Title: Danio rerio mrpl15 Large ribosomal subunit protein uL15m [Q6DGM3]

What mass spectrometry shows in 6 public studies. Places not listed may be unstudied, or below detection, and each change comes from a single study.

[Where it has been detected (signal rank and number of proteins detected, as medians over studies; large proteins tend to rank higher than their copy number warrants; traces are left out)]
- ventricle: rank 1900 of 5000 (1 study)
- embryo: rank 2400 of 5700 (2 studies, 1300 to 3400)
- atrium: rank 2600 of 5300 (1 study)
- liver: rank 2600 of 5200 (1 study)
- larval trunk: rank 3100 of 5700 (1 study)
- PAC2 cells: rank 3700 of 6400 (1 study)

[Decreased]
- zebrafish PAC2 embryonic cell line cultured cells; day 18 (early stationary phase) vs day 7 (mid-exponential phase): 1.7-fold (n=3)